== Rattus norvegicus Coatomer subunit zeta (Copz2) ==

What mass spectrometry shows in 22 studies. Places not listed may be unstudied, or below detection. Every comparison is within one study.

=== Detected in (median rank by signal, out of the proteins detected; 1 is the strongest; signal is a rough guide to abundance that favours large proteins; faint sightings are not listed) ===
• bone marrow mesenchymal stromal cells; rank 1400 of 7300 (1 study)
• PC12 cells; rank 1300 of 3700 (2 studies, 550 to 2100)
• spinal cord; rank 1800 of 6900 (2 studies, 500 to 3200)
• submandibular gland; rank 1700 of 4700 (1 study)
• cardiac fibroblasts; rank 1300 of 2800 (1 study)
• prostate; rank 1600 of 3900 (1 study)
• astrocytes; rank 2000 of 3700 (1 study)
• liver; rank 2200 of 4300 (4 studies, 2100 to 2600)
• cardiomyocytes; rank 2300 of 4200 (2 studies, 1500 to 3100)
• cultured neuronal cells; rank 3200 of 6300 (1 study)
• neurointermediate lobe of pituitary; rank 3500 of 7000 (1 study)
• NR8383 cells; rank 3500 of 6000 (1 study)
• heart; rank 3700 of 6500 (2 studies, 3500 to 3900)
• primitive heart tube; rank 4000 of 7100 (1 study)
• right atrium; rank 3800 of 5700 (1 study)

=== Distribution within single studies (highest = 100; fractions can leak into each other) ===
• tumor cell spheroids 100, microvascular fragment spheroids 55, angiotumoroids 41

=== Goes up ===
• neonatal rat ventricular myocytes in culture; Tbx18 transduction vs GFP transduction: 1.6-fold (n=5)

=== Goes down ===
• angiotumoroids of primary rat breast tumor cells co-cultured with adipose-derived microvascular fragments in low-attachment culture vs spheroids of primary rat breast tumor cells grown in low-attachment culture; angiotumoroid (tumor cells plus microvascular fragments) vs tumor cell spheroid: 2.3-fold (n=4)